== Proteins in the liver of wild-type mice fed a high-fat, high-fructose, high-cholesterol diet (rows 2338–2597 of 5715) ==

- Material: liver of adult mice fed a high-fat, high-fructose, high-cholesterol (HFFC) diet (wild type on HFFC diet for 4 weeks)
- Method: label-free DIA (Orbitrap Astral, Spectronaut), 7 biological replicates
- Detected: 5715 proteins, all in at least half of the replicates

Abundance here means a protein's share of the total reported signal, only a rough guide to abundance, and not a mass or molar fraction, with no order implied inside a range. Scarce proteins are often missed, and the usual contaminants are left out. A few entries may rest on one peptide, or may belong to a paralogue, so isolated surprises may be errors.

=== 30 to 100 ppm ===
gene,protein_id,name
Abcg8,Q9DBM0,ATP-binding cassette sub-family G member 8
Acp5,Q05117,Tartrate-resistant acid phosphatase type 5
Acyp1,P56376,Acylphosphatase-1
Ado,Q6PDY2,2-aminoethanethiol dioxygenase
Adprs,Q8CG72,ADP-ribosylhydrolase ARH3
Afm,O89020,Afamin
Ahnak2,A0A7N9VR94,AHNAK nucleoprotein 2
Aimp2,Q8R010,Aminoacyl tRNA synthase complex-interacting multifunctional protein 2
Aip,O08915,AH receptor-interacting protein
Akap17a,A0AAA9WW07,A-kinase anchoring protein 17A
Alg8,Q6P8H8,"Dolichyl pyrophosphate Glc1Man9GlcNAc2 alpha-1,3-glucosyltransferase"
Amdhd2,Q8JZV7,N-acetylglucosamine-6-phosphate deacetylase
Apoc4,Q61268,Apolipoprotein C-IV
Appl1,Q8K3H0,DCC-interacting protein 13-alpha
Arhgap1,Q5FWK3,Rho GTPase-activating protein 1
Arhgap10,Q6Y5D8,Rho GTPase-activating protein 10
Atxn10,P28658,Ataxin-10
Atxn2,O70305,Ataxin-2
B2m,P01887,Beta-2-microglobulin
Bag1,Q60739,BAG family molecular chaperone regulator 1
Bag5,Q8CI32,BAG family molecular chaperone regulator 5
Bag6,Q9Z1R2,Large proline-rich protein BAG6
Bola3,Q8CEI1,BolA-like protein 3
C2cd2l,Q80X80,Phospholipid transfer protein C2CD2L
Cbx3,P23198,Chromobox protein homolog 3
Ccar2,Q8VDP4,Cell cycle and apoptosis regulator protein 2
Cds2,Q99L43,Phosphatidate cytidylyltransferase 2
Cfi,Q61129,Complement factor I
Chil3,O35744,Chitinase-like protein 3
Chmp1a,Q921W0,Charged multivesicular body protein 1a
Ciao1,Q99KN2,Probable cytosolic iron-sulfur protein assembly protein CIAO1
Cideb,O70303,Lipid transferase CIDEB
Clvs2,Q8BG92,Clavesin-2
Col4a2,P08122,Collagen alpha-2(IV) chain
Colgalt1,Q8K297,Procollagen galactosyltransferase 1
Cops8,Q8VBV7,COP9 signalosome complex subunit 8
Coro1c,Q9WUM4,Coronin-1C
Cox15,Q8BJ03,Heme A synthase COX15
Creld1,Q91XD7,Protein disulfide isomerase Creld1
Crk,Q64010,Adapter molecule crk
Crp,P14847,C-reactive protein
Csk,P41241,Tyrosine-protein kinase CSK
Ctsf,Q9R013,Cathepsin F
Cul3,Q9JLV5,Cullin-3
Dag1,Q62165,Dystroglycan 1
Dctn1,O08788,Dynactin subunit 1
Ddx6,P54823,Probable ATP-dependent RNA helicase DDX6
Dennd10,Q9D8N2,DENN domain-containing protein 10
Dkc1,Q9ESX5,H/ACA ribonucleoprotein complex subunit DKC1
Dnajb1,Q9QYJ3,DnaJ homolog subfamily B member 1
Dpep1,P31428,Dipeptidase 1
Dsg2,O55111,Desmoglein-2
Ecsit,Q9QZH6,"Evolutionarily conserved signaling intermediate in Toll pathway, mitochondrial"
Edc4,Q3UJB9,Enhancer of mRNA-decapping protein 4
Ehd4,Q9EQP2,EH domain-containing protein 4
Emc4,Q9CZX9,ER membrane protein complex subunit 4
Enpp1,P06802,Ectonucleotide pyrophosphatase/phosphodiesterase family member 1
Enpp3,Q6DYE8,Ectonucleotide pyrophosphatase/phosphodiesterase family member 3
Eny2,Q9JIX0,Transcription and mRNA export factor ENY2
Epb42,P49222,Protein 4.2
Erbin,Q80TH2,Erbin
Ero1a,Q8R180,ERO1-like protein alpha
Esyt1,Q3U7R1,Extended synaptotagmin-1
Fam3c,Q91VU0,Protein FAM3C
Fitm2,P59266,Acyl-coenzyme A diphosphatase FITM2
Fndc3a,Q8BX90,Fibronectin type-III domain-containing protein 3A
Gadd45gip1,Q9CR59,Large ribosomal subunit protein mL64
Galns,Q571E4,N-acetylgalactosamine-6-sulfatase
Galnt11,Q921L8,Polypeptide N-acetylgalactosaminyltransferase 11
Gas2,P11862,Growth arrest-specific protein 2
Gba1,P17439,Lysosomal acid glucosylceramidase
Gfm2,Q8R2Q4,"Ribosome-releasing factor 2, mitochondrial"
Gga1,Q8R0H9,ADP-ribosylation factor-binding protein GGA1
Ggct,Q9D7X8,Gamma-glutamylcyclotransferase
Ghitm,Q91VC9,Growth hormone-inducible transmembrane protein
Glb1,P23780,Beta-galactosidase
Gnl1,P36916,Guanine nucleotide-binding protein-like 1
Golph3,Q9CRA5,Golgi phosphoprotein 3
Gprin3,Q8BWS5,G protein-regulated inducer of neurite outgrowth 3
Gusb,P12265,Beta-glucuronidase
Helz2,E9QAM5,3'-5' exoribonuclease HELZ2
Hikeshi,Q9DD02,Protein Hikeshi
Hmga1,P17095,High mobility group protein HMG-I/HMG-Y
Hnrnpdl,Q9Z130,Heterogeneous nuclear ribonucleoprotein D-like
Hnrnph1,O35737,Heterogeneous nuclear ribonucleoprotein H
Hspa14,Q99M31,Heat shock 70 kDa protein 14
Hspa2,P17156,Heat shock-related 70 kDa protein 2
Hspb1,P14602,Heat shock protein beta-1
Huwe1,Q7TMY8,E3 ubiquitin-protein ligase HUWE1
Igfbpl1,Q80W15,Insulin-like growth factor-binding protein-like 1
Insr,P15208,Insulin receptor
Ipo5,Q8BKC5,Importin-5
Itpr1,P11881,"Inositol 1,4,5-trisphosphate-gated calcium channel ITPR1"
Itsn1,Q9Z0R4,Intersectin-1
Jund,P15066,Transcription factor JunD
Kctd12,Q6WVG3,BTB/POZ domain-containing protein KCTD12
Kpna4,O35343,Importin subunit alpha-3
L3hypdh,Q9CXA2,Trans-L-3-hydroxyproline dehydratase
Lbr,Q3U9G9,Delta(14)-sterol reductase LBR
Lcat,P16301,Phosphatidylcholine-sterol acyltransferase
Lcp2,Q60787,Lymphocyte cytosolic protein 2
Lin7a,Q8JZS0,Protein lin-7 homolog A
Lsm14a,Q8K2F8,Protein LSM14 homolog A
Lsm2,O35900,U6 snRNA-associated Sm-like protein LSm2
Mapk9,Q9WTU6,Mitogen-activated protein kinase 9
Mcee,Q9D1I5,"Methylmalonyl-CoA epimerase, mitochondrial"
Mettl27,Q8BGM4,Methyltransferase like 27
Mgat2,Q921V5,"Alpha-1,6-mannosyl-glycoprotein 2-beta-N-acetylglucosaminyltransferase"
Mid1ip1,Q9CQ20,Mid1-interacting protein 1
Mob1b/Mob1a,Q8BPB0,MOB kinase activator 1B
Mocos,Q14CH1,Molybdenum cofactor sulfurase
Moxd1,Q9CXI3,DBH-like monooxygenase protein 1
Mrpl15,Q9CPR5,Large ribosomal subunit protein uL15m
Mrpl21,Q9D1N9,Large ribosomal subunit protein bL21m
Mrpl28,Q9D1B9,Large ribosomal subunit protein bL28m
Mrpl49,Q9CQ40,Large ribosomal subunit protein mL49
Mrps21,P58059,Small ribosomal subunit protein bS21m
Mrps35,Q8BJZ4,Small ribosomal subunit protein mS35
Mtor,Q9JLN9,Serine/threonine-protein kinase mTOR
Mtx2,O88441,Metaxin-2
Nceh1,Q8BLF1,Neutral cholesterol ester hydrolase 1
Ncstn,P57716,Nicastrin
Ndufab1,Q9CR21,"Acyl carrier protein, mitochondrial"
Nhlrc2,Q8BZW8,NHL repeat-containing protein 2
Nif3l1,Q9EQ80,NIF3-like protein 1
Nmral1,Q8K2T1,NmrA-like family domain-containing protein 1
Nop58,Q6DFW4,Nucleolar protein 58
Nubpl,Q9CWD8,Iron-sulfur cluster transfer protein NUBPL
Nudt21,Q9CQF3,Cleavage and polyadenylation specificity factor subunit 5
Nup155,Q99P88,Nuclear pore complex protein Nup155
Os9,Q8K2C7,Protein OS-9
Ostf1,Q62422,Osteoclast-stimulating factor 1
Palmd,Q9JHU2,Palmdelphin
Parp3,Q3ULW8,Protein mono-ADP-ribosyltransferase PARP3
Pcnp,Q6P8I4,PEST proteolytic signal-containing nuclear protein
Pcyt1a,P49586,Choline-phosphate cytidylyltransferase A
Pdcd10,Q8VE70,Programmed cell death protein 10
Pea15,Q62048,Astrocytic phosphoprotein PEA-15
Pex7,P97865,Peroxisomal targeting signal 2 receptor
Pfdn1,Q9CWM4,Prefoldin subunit 1
Pfdn4,Q3UWL8,Prefoldin subunit 4
Phf3,B2RQG2,PHD finger protein 3
Plbd1,Q8VCI0,Phospholipase B-like 1
Plbd2,Q3TCN2,Putative phospholipase B-like 2
Pld3,O35405,5'-3' exonuclease PLD3
Plin4,O88492,Perilipin-4
Plscr1,Q9JJ00,Phospholipid scramblase 1
Plxnb2,B2RXS4,Plexin-B2
Pnn,O35691,Pinin
Pnpt1,Q8K1R3,"Polyribonucleotide nucleotidyltransferase 1, mitochondrial"
Ppm1g,Q61074,Protein phosphatase 1G
Ppm1k,Q8BXN7,Protein phosphatase Mn(2+)-dependent 1K
Ppp1r2,Q9DCL8,Protein phosphatase inhibitor 2
Ppp2r5d,Q7TNL5,Serine/threonine-protein phosphatase 2A 56 kDa regulatory subunit
Ppp6r1,Q7TSI3,Serine/threonine-protein phosphatase 6 regulatory subunit 1
Prkag1,O54950,5'-AMP-activated protein kinase subunit gamma-1
Prorsd1,Q9D820,Prolyl-tRNA synthetase associated domain-containing protein 1
Prpf40a,Q9R1C7,Pre-mRNA-processing factor 40 homolog A
Prrc1,Q3UPH1,Protein PRRC1
Prrc2c,Q3TLH4,Protein PRRC2C
Psmf1,Q8BHL8,Proteasome inhibitor PI31 subunit
Puf60,Q3UEB3,Poly(U)-binding-splicing factor PUF60
Purb,O35295,Transcriptional regulator protein Pur-beta
Rab4a,P56371,Ras-related protein Rab-4A
Rabac1,Q9Z0S9,Prenylated Rab acceptor protein 1
Rabggtb,P53612,Geranylgeranyl transferase type-2 subunit beta
Rai14,Q9EP71,Ankycorbin
Rarres2,Q9DD06,Retinoic acid receptor responder protein 2
Rbbp9,O88851,Serine hydrolase RBBP9
Rbm47,Q91WT8,RNA-binding protein 47
Rdh14,Q9ERI6,Retinol dehydrogenase 14
Reep3,Q99KK1,Receptor expression-enhancing protein 3
Rpl39,P62892,Large ribosomal subunit protein eL39
Rtn4ip1,Q924D0,"NAD(P)H oxidoreductase RTN4IP1, mitochondrial"
Scamp1,Q8K021,Secretory carrier-associated membrane protein 1
Sco2,Q8VCL2,"Protein SCO2 homolog, mitochondrial"
Sdf2l1,Q9ESP1,Stromal cell-derived factor 2-like protein 1
Sec62,Q8BU14,Translocation protein SEC62
Septin4,P28661,Septin-4
Septin8,Q8CHH9,Septin-8
Serf2,P84102,Small EDRK-rich factor 2
Serpina3n,Q91WP6,Serine protease inhibitor A3N
Setd3,Q91WC0,Actin-histidine N-methyltransferase
Sf1,Q64213,Splicing factor 1
Shfl,Q8CAK3,Shiftless antiviral inhibitor of ribosomal frameshifting protein homolog
Skt,A2AQ25,Sickle tail protein
Slc25a16,Q8C0K5,Solute carrier family 25 member 16
Slc38a4,Q8R1S9,Sodium-coupled neutral amino acid transporter 4
Slc66a2,Q80XM9,Solute carrier family 66 member 2
Slirp,Q9D8T7,"SRA stem-loop-interacting RNA-binding protein, mitochondrial"
Smap1,Q91VZ6,Stromal membrane-associated protein 1
Snap29,Q9ERB0,Synaptosomal-associated protein 29
Snrnp200,Q6P4T2,U5 small nuclear ribonucleoprotein 200 kDa helicase
Snrpb/Snrpn,P27048,Small nuclear ribonucleoprotein-associated protein B
Snx27,Q3UHD6,Sorting nexin-27
Sphk2,Q9JIA7,Sphingosine kinase 2
Sppl2a,Q9JJF9,Signal peptide peptidase-like 2A
Steap3,Q8CI59,Metalloreductase STEAP3
Stx5,Q8K1E0,Syntaxin-5
Stxbp2,Q64324,Syntaxin-binding protein 2
Sult1c2,Q9D939,Sulfotransferase 1C2
Surf4,Q64310,Surfeit locus protein 4
Taf5,Q8C092,Transcription initiation factor TFIID subunit 5
Tial1,P70318,Nucleolysin TIAR
Timm22,Q9CQ85,Mitochondrial import inner membrane translocase subunit Tim22
Timm23,Q9WTQ8,Mitochondrial import inner membrane translocase subunit Tim23
Tjp2,Q9Z0U1,Tight junction protein 2
Tm7sf2,Q71KT5,Delta(14)-sterol reductase TM7SF2
Tmem120a,Q8C1E7,Transmembrane protein 120A
Top2b,Q64511,DNA topoisomerase 2-beta
Tpk1,Q9R0M5,Thiamine pyrophosphokinase 1
Trip12,G5E870,E3 ubiquitin-protein ligase TRIP12
Trnt1,Q8K1J6,"CCA tRNA nucleotidyltransferase 1, mitochondrial"
Tsfm,Q9CZR8,"Elongation factor Ts, mitochondrial"
Ttn,A2ASS6,Titin
Txndc12,Q9CQU0,Thioredoxin domain-containing protein 12
Uap1l1,Q3TW96,UDP-N-acetylhexosamine pyrophosphorylase-like protein 1
Ube2b,P63147,Ubiquitin-conjugating enzyme E2 B
Ubfd1,Q78JW9,Ubiquitin domain-containing protein UBFD1
Uros,P51163,Uroporphyrinogen-III synthase
Usp24,B1AY13,Ubiquitin carboxyl-terminal hydrolase 24
Utrn,E9Q6R7,Utrophin
Vac14,Q80WQ2,Protein VAC14 homolog
Wdfy1,E9Q4P1,WD repeat and FYVE domain-containing protein 1
Xpnpep3,B7ZMP1,Xaa-Pro aminopeptidase 3
Yipf4,Q8C407,Protein YIPF4
Zc3hav1,Q3UPF5,Zinc finger CCCH-type antiviral protein 1
Zfand1,Q8BFR6,AN1-type zinc finger protein 1
Zp3r,Q60736,Zona pellucida sperm-binding protein 3 receptor

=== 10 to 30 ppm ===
gene,protein_id,description
Amt,Q8CFA2,"Aminomethyltransferase, mitochondrial"
Clcc1,Q99LI2,Chloride channel CLIC-like protein 1
Csrp2,P97314,Cysteine and glycine-rich protein 2
Ddx23,D3Z0M9,Probable ATP-dependent RNA helicase DDX23
Drg2,Q9QXB9,Developmentally-regulated GTP-binding protein 2
Eif2b3,B1AUN2,Translation initiation factor eIF2B subunit gamma
Gfpt1,P47856,Glutamine--fructose-6-phosphate aminotransferase [isomerizing] 1
Hcfc1,Q61191,Host cell factor 1
Lnpk,Q7TQ95,Endoplasmic reticulum junction formation protein lunapark
Mif4gd,Q3UBZ5,MIF4G domain-containing protein
Miga2,Q8BK03,Mitoguardin 2
Mrps31,Q61733,Small ribosomal subunit protein mS31
Mrps9,Q9D7N3,Small ribosomal subunit protein uS9m
Mtus1,Q5HZI1,Microtubule-associated tumor suppressor 1 homolog
Naglu,O88325,Alpha-N-acetylglucosaminidase
Nlrx1,Q3TL44,NLR family member X1
Pkp2,Q9CQ73,Plakophilin-2
Prkar1a,Q9DBC7,cAMP-dependent protein kinase type I-alpha regulatory subunit
Rab5if,Q9CQT9,GEL complex subunit OPTI
Rnmt,Q9D0L8,mRNA cap guanine-N(7) methyltransferase
Rpl37a,P61514,Large ribosomal subunit protein eL43
Sart3,Q9JLI8,"Spliceosome associated factor 3, U4/U6 recycling protein"
Srd5a1,Q68FF9,3-oxo-5-alpha-steroid 4-dehydrogenase 1
Stard5,Q9EPQ7,StAR-related lipid transfer protein 5
Sumo2,P61957,Small ubiquitin-related modifier 2
Supv3l1,Q80YD1,"ATP-dependent RNA helicase SUPV3L1, mitochondrial"
Taok3,Q8BYC6,Serine/threonine-protein kinase TAO3
Tln2,Q71LX4,Talin-2
Ubqln2,Q9QZM0,Ubiquilin-2
Usp7,Q6A4J8,Ubiquitin carboxyl-terminal hydrolase 7
Yap1,P46938,Transcriptional coactivator YAP1